Sus scrofa Retinal rod rhodopsin-sensitive cGMP 3',5'-cyclic phosphodiesterase subunit delta (PDE6D)

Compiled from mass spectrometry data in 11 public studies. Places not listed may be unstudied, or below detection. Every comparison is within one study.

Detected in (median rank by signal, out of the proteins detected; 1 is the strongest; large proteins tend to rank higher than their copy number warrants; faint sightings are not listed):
• sperm: rank 660 of 1700 (1 study)
• sperm: rank 880 of 1800 (1 study)
• granulosa cells: rank 2100 of 4300 (1 study)
• lung: rank 3100 of 6100 (1 study)
• pituitary gland: rank 3200 of 6400 (1 study)
• cerebral cortex: rank 2700 of 4600 (1 study)
• lung: rank 2900 of 4600 (1 study)
• caudate nucleus: rank 3100 of 5100 (1 study)
• pancreas: rank 3800 of 6500 (2 studies, 3400 to 4300)
• anterior pituitary cells: rank 4000 of 6400 (1 study)
• pancreatic ductal organoids: rank 4600 of 8300 (1 study)